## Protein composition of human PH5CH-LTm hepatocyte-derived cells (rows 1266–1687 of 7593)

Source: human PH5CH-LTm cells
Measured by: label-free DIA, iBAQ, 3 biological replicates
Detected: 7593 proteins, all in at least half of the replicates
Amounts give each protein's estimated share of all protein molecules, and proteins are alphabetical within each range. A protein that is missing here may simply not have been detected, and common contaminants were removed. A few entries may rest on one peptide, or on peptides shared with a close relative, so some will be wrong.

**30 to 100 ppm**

| symbol | description |
| --- | --- |
| AAMP | Angio-associated migratory cell protein |
| ABRAXAS2 | BRISC complex subunit Abraxas 2 |
| ACAA2 | 3-ketoacyl-CoA thiolase, mitochondrial |
| ACBD3 | Golgi resident protein GCP60 |
| ACIN1 | Apoptotic chromatin condensation inducer in the nucleus |
| ACSL3 | Fatty acid CoA ligase Acsl3 |
| ADAR | Double-stranded RNA-specific adenosine deaminase |
| ADI1 | Acireductone dioxygenase |
| ADPRS | ADP-ribosylhydrolase ARH3 |
| ADSL | Adenylosuccinate lyase |
| AFG2A | ATPase family gene 2 protein homolog A |
| AFG3L2 | Mitochondrial inner membrane m-AAA protease component AFG3L2 |
| AGFG1 | Arf-GAP domain and FG repeat-containing protein 1 |
| AHNAK2 | Protein AHNAK2 |
| AIDA | Axin interactor, dorsalization-associated protein |
| AIMP2 | Aminoacyl tRNA synthase complex-interacting multifunctional protein 2 |
| AK4 | Adenylate kinase 4, mitochondrial |
| AK6 | Adenylate kinase isoenzyme 6 |
| ANLN | Anillin |
| AP2A1 | AP-2 complex subunit alpha-1 |
| AP3S1 | AP-3 complex subunit sigma-1 |
| APOL2 | Apolipoprotein L2 |
| ARF5 | ADP-ribosylation factor 5 |
| ARF6 | ADP-ribosylation factor 6 |
| ARFGAP1 | ADP-ribosylation factor GTPase-activating protein 1 |
| ARGLU1 | Arginine and glutamate-rich protein 1 |
| ARHGAP1 | Rho GTPase-activating protein 1 |
| ARHGAP18 | Rho GTPase-activating protein 18 |
| ARHGDIB | Rho GDP-dissociation inhibitor 2 |
| ARL8A | ADP-ribosylation factor-like protein 8A |
| ARPC1A | Actin-related protein 2/3 complex subunit 1A |
| ASPH | Aspartyl/asparaginyl beta-hydroxylase |
| ATP5PB | ATP synthase peripheral stalk subunit b, mitochondrial |
| ATP5PF | ATP synthase peripheral stalk subunit F6, mitochondrial |
| ATP6V1B1 | V-type proton ATPase subunit B, kidney isoform |
| ATP6V1C1 | V-type proton ATPase subunit C 1 |
| ATP6V1G1 | V-type proton ATPase subunit G 1 |
| BAG3 | BAG family molecular chaperone regulator 3 |
| BCCIP | BRCA2 and CDKN1A-interacting protein |
| BCL2L1 | Bcl-2-like protein 1 |
| BCLAF1 | Bcl-2-associated transcription factor 1 |
| BID | BH3-interacting domain death agonist |
| BLMH | Bleomycin hydrolase |
| BLVRB | Flavin reductase (NADPH) |
| BOP1 | Ribosome biogenesis protein BOP1 |
| BPNT1 | 3'(2'),5'-bisphosphate nucleotidase 1 |
| BRIX1 | Ribosome biogenesis protein BRX1 homolog |
| BTF3L4 | Transcription factor BTF3 homolog 4 |
| BUD31 | Protein BUD31 homolog |
| BYSL | Bystin |
| C11orf98 | Uncharacterized protein C11orf98 |
| CAPN1 | Calpain-1 catalytic subunit |
| CARM1 | Histone-arginine methyltransferase CARM1 |
| CBX1 | Chromobox protein homolog 1 |
| CCAR1 | Cell division cycle and apoptosis regulator protein 1 |
| CCDC106 | Coiled-coil domain-containing protein 106 |
| CCDC50 | Coiled-coil domain-containing protein 50 |
| CCDC6 | Coiled-coil domain-containing protein 6 |
| CCDC86 | Coiled-coil domain-containing protein 86 |
| CCN2 | CCN family member 2 |
| CCNB1 | G2/mitotic-specific cyclin-B1 |
| CD2AP | CD2-associated protein |
| CD47 | Leukocyte surface antigen CD47 |
| CDCA3 | Cell division cycle-associated protein 3 |
| CFAP20 | Cilia- and flagella-associated protein 20 |
| CGGBP1 | CGG triplet repeat-binding protein 1 |
| CHD4 | Chromodomain-helicase-DNA-binding protein 4 |
| CHERP | Calcium homeostasis endoplasmic reticulum protein |
| CHMP2A | Charged multivesicular body protein 2a |
| CHORDC1 | Cysteine and histidine-rich domain-containing protein 1 |
| CHTF18 | Chromosome transmission fidelity protein 18 homolog |
| CIAO2B | Cytosolic iron-sulfur assembly component 2B |
| CIAPIN1 | Anamorsin |
| CIRBP | Cold-inducible RNA-binding protein |
| CISD2 | CDGSH iron-sulfur domain-containing protein 2 |
| CKAP5 | Cytoskeleton-associated protein 5 |
| CLIC4 | Chloride intracellular channel protein 4 |
| CLUH | Clustered mitochondria protein homolog |
| CNP | 2',3'-cyclic-nucleotide 3'-phosphodiesterase |
| COA7 | Cytochrome c oxidase assembly factor 7 |
| COPG1 | Coatomer subunit gamma-1 |
| COPS2 | COP9 signalosome complex subunit 2 |
| COPS3 | COP9 signalosome complex subunit 3 |
| COPS6 | COP9 signalosome complex subunit 6 |
| COPS7A | COP9 signalosome complex subunit 7a |
| COX20 | Cytochrome c oxidase assembly protein COX20, mitochondrial |
| COX6B1 | Cytochrome c oxidase subunit 6B1 |
| CPNE1 | Copine-1 |
| CRK | Adapter molecule crk |
| CRTAP | Cartilage-associated protein |
| CSK | Tyrosine-protein kinase CSK |
| CSTF1 | Cleavage stimulation factor subunit 1 |
| CTBP2 | C-terminal-binding protein 2 |
| CTNNBL1 | Beta-catenin-like protein 1 |
| CTNND1 | Catenin delta-1 |
| CYB5A | Cytochrome b5 |
| CYB5R1 | NADH-cytochrome b5 reductase 1 |
| CYRIB | CYFIP-related Rac1 interactor B |
| CZIB | CXXC motif containing zinc binding protein |
| DAP3 | Small ribosomal subunit protein mS29 |
| DARS2 | Aspartate--tRNA ligase, mitochondrial |
| DCTN1 | Dynactin subunit 1 |
| DCUN1D5 | DCN1-like protein 5 |
| DDAH1 | N(G),N(G)-dimethylarginine dimethylaminohydrolase 1 |
| DDX18 | ATP-dependent RNA helicase DDX18 |
| DDX23 | Probable ATP-dependent RNA helicase DDX23 |
| DDX39A | ATP-dependent RNA helicase DDX39A |
| DDX42 | ATP-dependent RNA helicase DDX42 |
| DDX47 | Probable ATP-dependent RNA helicase DDX47 |
| DDX56 | Probable ATP-dependent RNA helicase DDX56 |
| DERL1 | Derlin-1 |
| DHCR24 | Delta(24)-sterol reductase |
| DHCR7 | 7-dehydrocholesterol reductase |
| DIABLO | Diablo IAP-binding mitochondrial protein |
| DIAPH1 | Protein diaphanous homolog 1 |
| DNAJA2 | DnaJ homolog subfamily A member 2 |
| DNAJA3 | DnaJ homolog subfamily A member 3, mitochondrial |
| DNAJB11 | DnaJ homolog subfamily B member 11 |
| DPM3 | Dolichol-phosphate mannosyltransferase subunit 3 |
| DYNC1LI1 | Cytoplasmic dynein 1 light intermediate chain 1 |
| DYNC1LI2 | Cytoplasmic dynein 1 light intermediate chain 2 |
| EHD2 | EH domain-containing protein 2 |
| EIF2AK2 | Interferon-induced, double-stranded RNA-activated protein kinase |
| EIF3M | Eukaryotic translation initiation factor 3 subunit M |
| EMC6 | ER membrane protein complex subunit 6 |
| EMC7 | Endoplasmic reticulum membrane protein complex subunit 7 |
| EML4 | Echinoderm microtubule-associated protein-like 4 |
| EPB41L2 | Band 4.1-like protein 2 |
| EPHA2 | Ephrin type-A receptor 2 |
| EPHX1 | Epoxide hydrolase 1 |
| EPS8L2 | Epidermal growth factor receptor kinase substrate 8-like protein 2 |
| FADD | FAS-associated death domain protein |
| FAF1 | FAS-associated factor 1 |
| FAF2 | FAS-associated factor 2 |
| FAM114A1 | Protein NOXP20 |
| FAM98B | Protein FAM98B |
| FHL2 | Four and a half LIM domains protein 2 |
| FKBP10 | Peptidyl-prolyl cis-trans isomerase FKBP10 |
| FTH1 | Ferritin heavy chain |
| FXR1 | RNA-binding protein FXR1 |
| GALNT2 | Polypeptide N-acetylgalactosaminyltransferase 2 |
| GAR1 | H/ACA ribonucleoprotein complex subunit 1 |
| GDI1 | Rab GDP dissociation inhibitor alpha |
| GFM1 | Elongation factor G, mitochondrial |
| GHITM | Growth hormone-inducible transmembrane protein |
| GINS1 | DNA replication complex GINS protein PSF1 |
| GINS2 | DNA replication complex GINS protein PSF2 |
| GLIPR2 | Golgi-associated plant pathogenesis-related protein 1 |
| GLS | Glutaminase kidney isoform, mitochondrial |
| GNA11 | Guanine nucleotide-binding protein subunit alpha-11 |
| GNAI1 | Guanine nucleotide-binding protein G(i) subunit alpha-1 |
| GNAI2 | Guanine nucleotide-binding protein G(i) subunit alpha-2 |
| GNAI3 | Guanine nucleotide-binding protein G(i) subunit alpha-3 |
| GNL3 | Guanine nucleotide-binding protein-like 3 |
| GORASP2 | Golgi reassembly-stacking protein 2 |
| GPD2 | Glycerol-3-phosphate dehydrogenase, mitochondrial |
| GPX8 | Probable glutathione peroxidase 8 |
| GRSF1 | G-rich sequence factor 1 |
| GRWD1 | Glutamate-rich WD repeat-containing protein 1 |
| GSDMD | Gasdermin-D |
| GSR | Glutathione reductase, mitochondrial |
| GTF2F1 | General transcription factor IIF subunit 1 |
| GYG1 | Glycogenin-1 |
| H1-1 | Histone H1.1 |
| HAT1 | Histone acetyltransferase type B catalytic subunit |
| HCCS | Holocytochrome c-type synthase |
| HELLS | Lymphoid-specific helicase |
| HEXB | Beta-hexosaminidase subunit beta |
| HEXIM1 | Protein HEXIM1 |
| HIBADH | 3-hydroxyisobutyrate dehydrogenase, mitochondrial |
| HINT2 | Adenosine 5'-monophosphoramidase HINT2 |
| HIP1R | Huntingtin-interacting protein 1-related protein |
| HMGCS1 | Hydroxymethylglutaryl-CoA synthase, cytoplasmic |
| HMGN1 | Non-histone chromosomal protein HMG-14 |
| HMOX2 | Heme oxygenase 2 |
| HNRNPH2 | Heterogeneous nuclear ribonucleoprotein H2 |
| HPCAL1 | Hippocalcin-like protein 1 |
| HSPBP1 | Hsp70-binding protein 1 |
| IARS2 | Isoleucine--tRNA ligase, mitochondrial |
| IDE | Insulin-degrading enzyme |
| IDH3B | Isocitrate dehydrogenase [NAD] subunit beta, mitochondrial |
| IK | Protein Red |
| IMPA1 | Inositol monophosphatase 1 |
| ISG15 | Ubiquitin-like protein ISG15 |
| KCTD12 | BTB/POZ domain-containing protein KCTD12 |
| KLC2 | Kinesin light chain 2 |
| KPNA1 | Importin subunit alpha-5 |
| KPNA3 | Importin subunit alpha-4 |
| KPNA4 | Importin subunit alpha-3 |
| LACTB2 | Endoribonuclease LACTB2 |
| LAMTOR1 | Ragulator complex protein LAMTOR1 |
| LANCL1 | Glutathione S-transferase LANCL1 |
| LARP1 | La-related protein 1 |
| LBR | Delta(14)-sterol reductase LBR |
| LGALS3BP | Galectin-3-binding protein |
| LIN7C | Protein lin-7 homolog C |
| LRRC20 | Leucine-rich repeat-containing protein 20 |
| LSM1 | U6 snRNA-associated Sm-like protein LSm1 |
| LTA4H | Leukotriene A-4 hydrolase |
| LUC7L3 | Luc7-like protein 3 |
| MAGED2 | Melanoma-associated antigen D2 |
| MANF | Mesencephalic astrocyte-derived neurotrophic factor |
| MAP2K2 | Dual specificity mitogen-activated protein kinase kinase 2 |
| MAVS | Mitochondrial antiviral-signaling protein |
| MCCC2 | Methylcrotonoyl-CoA carboxylase beta chain, mitochondrial |
| MESD | LRP chaperone MESD |
| MKI67 | Proliferation marker protein Ki-67 |
| MLEC | Malectin |
| MOB1B | MOB kinase activator 1B |
| MPST | 3-mercaptopyruvate sulfurtransferase |
| MRPL15 | Large ribosomal subunit protein uL15m |
| MRPL17 | Large ribosomal subunit protein bL17m |
| MRPL24 | Large ribosomal subunit protein uL24m |
| MRPL43 | Large ribosomal subunit protein mL43 |
| MRPL49 | Large ribosomal subunit protein mL49 |
| MRPL50 | Large ribosomal subunit protein mL50 |
| MRPL58 | Large ribosomal subunit protein mL62 |
| MRPS15 | Small ribosomal subunit protein uS15m |
| MRPS16 | Small ribosomal subunit protein bS16m |
| MRPS2 | Small ribosomal subunit protein uS2m |
| MRPS21 | Small ribosomal subunit protein bS21m |
| MRPS22 | Small ribosomal subunit protein mS22 |
| MRPS33 | Small ribosomal subunit protein mS33 |
| MRPS6 | Small ribosomal subunit protein bS6m |
| MRRF | Ribosome-recycling factor, mitochondrial |
| MSH6 | DNA mismatch repair protein Msh6 |
| MTAP | S-methyl-5'-thioadenosine phosphorylase |
| MTCH2 | Mitochondrial carrier homolog 2 |
| MTREX | Exosome RNA helicase MTR4 |
| MYBBP1A | Myb-binding protein 1A |
| MYCBP | c-Myc-binding protein |
| MYH11 | Myosin-11 |
| MYL9 | Myosin regulatory light polypeptide 9 |
| NAGK | N-acetyl-D-glucosamine kinase |
| NAT10 | RNA cytidine acetyltransferase |
| NCAPD2 | Condensin complex subunit 1 |
| NCBP2 | Nuclear cap-binding protein subunit 2 |
| NCOA5 | Nuclear receptor coactivator 5 |
| NDUFA5 | NADH dehydrogenase [ubiquinone] 1 alpha subcomplex subunit 5 |
| NDUFA6 | NADH dehydrogenase [ubiquinone] 1 alpha subcomplex subunit 6 |
| NDUFB4 | NADH dehydrogenase [ubiquinone] 1 beta subcomplex subunit 4 |
| NDUFB9 | NADH dehydrogenase [ubiquinone] 1 beta subcomplex subunit 9 |
| NDUFS1 | NADH-ubiquinone oxidoreductase 75 kDa subunit, mitochondrial |
| NDUFV1 | NADH dehydrogenase [ubiquinone] flavoprotein 1, mitochondrial |
| NDUFV2 | NADH dehydrogenase [ubiquinone] flavoprotein 2, mitochondrial |
| NECAP2 | Adaptin ear-binding coat-associated protein 2 |
| NEK7 | Serine/threonine-protein kinase Nek7 |
| NIBAN2 | Protein Niban 2 |
| NIT2 | Omega-amidase NIT2 |
| NKRF | NF-kappa-B-repressing factor |
| NNT | NAD(P) transhydrogenase, mitochondrial |
| NOL7 | U3 small nucleolar RNA-associated protein NOL7 |
| NOMO2 | BOS complex subunit NOMO2 |
| NOP16 | Nucleolar protein 16 |
| NOSIP | Nitric oxide synthase-interacting protein |
| NRAS | GTPase NRas |
| NSA2 | Ribosome biogenesis protein NSA2 homolog |
| NSDHL | Sterol-4-alpha-carboxylate 3-dehydrogenase, decarboxylating |
| NUBP1 | Cytosolic Fe-S cluster assembly factor NUBP1 |
| NUCKS1 | Nuclear ubiquitous casein and cyclin-dependent kinase substrate 1 |
| NUDCD1 | NudC domain-containing protein 1 |
| NUDT1 | Oxidized purine nucleoside triphosphate hydrolase |
| NUFIP2 | FMR1-interacting protein NUFIP2 |
| NUP153 | Nuclear pore complex protein Nup153 |
| NUP155 | Nuclear pore complex protein Nup155 |
| NUP37 | Nucleoporin Nup37 |
| NUP43 | Nucleoporin Nup43 |
| NXF1 | Nuclear RNA export factor 1 |
| NXN | Nucleoredoxin |
| PACSIN2 | Protein kinase C and casein kinase substrate in neurons protein 2 |
| PACSIN3 | Protein kinase C and casein kinase substrate in neurons protein 3 |
| PAF1 | RNA polymerase II-associated factor 1 homolog |
| PALM2AKAP2 | PALM2-AKAP2 fusion protein |
| PALS2 | Protein PALS2 |
| PAPSS2 | Bifunctional 3'-phosphoadenosine 5'-phosphosulfate synthase 2 |
| PBK | Lymphokine-activated killer T-cell-originated protein kinase |
| PDLIM7 | PDZ and LIM domain protein 7 |
| PDXDC1 | Pyridoxal-dependent decarboxylase domain-containing protein 1 |
| PDXK | Pyridoxal kinase |
| PELP1 | Proline-, glutamic acid- and leucine-rich protein 1 |
| PFDN5 | Prefoldin subunit 5 |
| PFDN6 | Prefoldin subunit 6 |
| PFKL | ATP-dependent 6-phosphofructokinase, liver type |
| PGM2 | Phosphopentomutase |
| PHLDA1 | Pleckstrin homology-like domain family A member 1 |
| PHLDA2 | Pleckstrin homology-like domain family A member 2 |
| PIR | Pirin |
| PLOD3 | Multifunctional procollagen lysine hydroxylase and glycosyltransferase LH3 |
| PMPCB | Mitochondrial-processing peptidase subunit beta |
| PNO1 | RNA-binding protein PNO1 |
| PNPT1 | Polyribonucleotide nucleotidyltransferase 1, mitochondrial |
| POLDIP3 | Polymerase delta-interacting protein 3 |
| POLR1D | DNA-directed RNA polymerases I and III subunit RPAC2 |
| POLR2B | DNA-directed RNA polymerase II subunit RPB2 |
| POLR2H | DNA-directed RNA polymerases I, II, and III subunit RPABC3 |
| POP1 | Ribonucleases P/MRP protein subunit POP1 |
| PPAT | Amidophosphoribosyltransferase |
| PPME1 | Protein phosphatase methylesterase 1 |
| PPP1R12A | Protein phosphatase 1 regulatory subunit 12A |
| PPP4C | Serine/threonine-protein phosphatase 4 catalytic subunit |
| PPP6C | Serine/threonine-protein phosphatase 6 catalytic subunit |
| PPT1 | Palmitoyl-protein thioesterase 1 |
| PRPF40A | Pre-mRNA-processing factor 40 homolog A |
| PRPF6 | Pre-mRNA-processing factor 6 |
| PRPS1 | Ribose-phosphate pyrophosphokinase 1 |
| PRRC2C | Protein PRRC2C |
| PSMD1 | 26S proteasome non-ATPase regulatory subunit 1 |
| PSMG1 | Proteasome assembly chaperone 1 |
| PTK2 | Focal adhesion kinase 1 |
| PTPN1 | Tyrosine-protein phosphatase non-receptor type 1 |
| PYM1 | Partner of Y14 and mago |
| QDPR | Dihydropteridine reductase |
| QTRT1 | Queuine tRNA-ribosyltransferase catalytic subunit 1 |
| RAB13 | Ras-related protein Rab-13 |
| RAB1A | Ras-related protein Rab-1A |
| RAB21 | Ras-related protein Rab-21 |
| RAB3B | Ras-related protein Rab-3B |
| RAB3D | Ras-related protein Rab-3D |
| RAB43 | Ras-related protein Rab-43 |
| RAB8A | Ras-related protein Rab-8A |
| RAD50 | DNA repair protein RAD50 |
| RBM22 | Pre-mRNA-splicing factor RBM22 |
| RER1 | Protein RER1 |
| REXO2 | Oligoribonuclease, mitochondrial |
| RFC3 | Replication factor C subunit 3 |
| RFC5 | Replication factor C subunit 5 |
| RHOC | Rho-related GTP-binding protein RhoC |
| RNASEH2C | Ribonuclease H2 subunit C |
| RNMT | mRNA cap guanine-N(7) methyltransferase |
| RNPEP | Aminopeptidase B |
| RPA2 | Replication protein A 32 kDa subunit |
| RRP15 | RRP15-like protein |
| RRS1 | Ribosome biogenesis regulatory protein homolog |
| RTF1 | RNA polymerase-associated protein RTF1 homolog |
| S100A13 | Protein S100-A13 |
| SAE1 | SUMO-activating enzyme subunit 1 |
| SAMHD1 | Deoxynucleoside triphosphate triphosphohydrolase SAMHD1 |
| SART1 | U4/U6.U5 tri-snRNP-associated protein 1 |
| SCO1 | Protein SCO1 homolog, mitochondrial |
| SEC23A | Protein transport protein Sec23A |
| SEC61B | Protein transport protein Sec61 subunit beta |
| SH3BP4 | SH3 domain-binding protein 4 |
| SLC16A1 | Monocarboxylate transporter 1 |
| SLC25A13 | Electrogenic aspartate/glutamate antiporter SLC25A13, mitochondrial |
| SLC2A1 | Solute carrier family 2, facilitated glucose transporter member 1 |
| SLC35A4 | SLC35A4 upstream open reading frame protein |
| SLX9 | Ribosome biogenesis protein SLX9 homolog |
| SMAD1 | Mothers against decapentaplegic homolog 1 |
| SMAD2 | Mothers against decapentaplegic homolog 2 |
| SMAP | Small acidic protein |
| SMARCA5 | SWI/SNF-related matrix-associated actin-dependent regulator of chromatin subfamily A member 5 |
| SMNDC1 | Survival of motor neuron-related-splicing factor 30 |
| SMS | Spermine synthase |
| SMU1 | WD40 repeat-containing protein SMU1 |
| SNAP29 | Synaptosomal-associated protein 29 |
| SNX1 | Sorting nexin-1 |
| SNX6 | Sorting nexin-6 |
| SON | Protein SON |
| SPC24 | Kinetochore protein Spc24 |
| SPCS2 | Signal peptidase complex subunit 2 |
| SPCS3 | Signal peptidase complex subunit 3 |
| SRP54 | Signal recognition particle subunit SRP54 |
| SRP72 | Signal recognition particle subunit SRP72 |
| SSU72 | RNA polymerase II subunit A C-terminal domain phosphatase SSU72 |
| STK24 | Serine/threonine-protein kinase 24 |
| STK4 | Serine/threonine-protein kinase 4 |
| STT3A | Dolichyl-diphosphooligosaccharide--protein glycosyltransferase subunit STT3A |
| STUB1 | E3 ubiquitin-protein ligase CHIP |
| STX7 | Syntaxin-7 |
| SULT1A1 | Sulfotransferase 1A1 |
| SURF4 | Surfeit locus protein 4 |
| SYAP1 | Synapse-associated protein 1 |
| SYNGR2 | Synaptogyrin-2 |
| TAPBP | Tapasin |
| TIGAR | Fructose-2,6-bisphosphatase TIGAR |
| TIMM23 | Mitochondrial import inner membrane translocase subunit Tim23 |
| TIMM50 | Mitochondrial import inner membrane translocase subunit TIM50 |
| TIPRL | TIP41-like protein |
| TJP2 | Tight junction protein 2 |
| TM9SF4 | Transmembrane 9 superfamily member 4 |
| TMCO1 | Calcium load-activated calcium channel |
| TMED5 | Transmembrane emp24 domain-containing protein 5 |
| TMED9 | Transmembrane emp24 domain-containing protein 9 |
| TMX2 | Thioredoxin-related transmembrane protein 2 |
| TOMM20 | Mitochondrial import receptor subunit TOM20 homolog |
| TOMM40 | Mitochondrial import receptor subunit TOM40 homolog |
| TP53BP1 | TP53-binding protein 1 |
| TPX2 | Targeting protein for Xklp2 |
| TRA2A | Transformer-2 protein homolog alpha |
| TRIM11 | E3 ubiquitin-protein ligase TRIM11 |
| TRIM25 | E3 ubiquitin/ISG15 ligase TRIM25 |
| TSG101 | Tumor susceptibility gene 101 protein |
| TSR1 | Pre-rRNA-processing protein TSR1 homolog |
| TUBB3 | Tubulin beta-3 chain |
| TUBG1 | Tubulin gamma-1 chain |
| TWF1 | Twinfilin-1 |
| TWF2 | Twinfilin-2 |
| TXNRD1 | Thioredoxin reductase 1, cytoplasmic |
| UBE2G1 | Ubiquitin-conjugating enzyme E2 G1 |
| UBFD1 | Ubiquitin domain-containing protein UBFD1 |
| UBL4A | Ubiquitin-like protein 4A |
| UBLCP1 | Ubiquitin-like domain-containing CTD phosphatase 1 |
| UBTF | Nucleolar transcription factor 1 |
| UMPS | Uridine 5'-monophosphate synthase |
| UQCC2 | Ubiquinol-cytochrome c reductase complex assembly factor 2 |
| UQCR10 | Cytochrome b-c1 complex subunit 9 |
| UROD | Uroporphyrinogen decarboxylase |
| VAMP3 | Vesicle-associated membrane protein 3 |
| VAMP8 | Vesicle-associated membrane protein 8 |
| VASP | Vasodilator-stimulated phosphoprotein |
| VBP1 | Prefoldin subunit 3 |
| VMA21 | Vacuolar ATPase assembly integral membrane protein VMA21 |
| WARS1 | Tryptophan--tRNA ligase, cytoplasmic |
| WBP11 | WW domain-binding protein 11 |
| WBP2 | WW domain-binding protein 2 |
| WDR18 | WD repeat-containing protein 18 |
| WDR5 | WD repeat-containing protein 5 |
| XPNPEP1 | Xaa-Pro aminopeptidase 1 |
| YES1 | Tyrosine-protein kinase Yes |
| ZC3H15 | Zinc finger CCCH domain-containing protein 15 |
| ZFR | Zinc finger RNA-binding protein |
| ZNRD2 | Protein ZNRD2 |